xpa, DNA repair protein complementing XP-A cells homolog, Xenopus laevis

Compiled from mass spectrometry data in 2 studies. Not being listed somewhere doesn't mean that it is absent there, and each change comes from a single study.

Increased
* UV-C irradiated DNA vs untreated DNA [sperm chromatin re-isolated from Xenopus laevis egg extract]: quantified only in UV-C (n=4)
* UV-C (2000 J/m2) treated vs untreated sperm chromatin, both in mock-depleted extract [chromatin-bound proteins from sperm chromatin incubated in Xenopus laevis egg extract]: quantified only in UV mock (n=4)
* Polk depletion vs mock depletion, on UV-C treated sperm chromatin [chromatin-bound proteins from sperm chromatin incubated in Xenopus laevis egg extract]: 1.7-fold (n=4)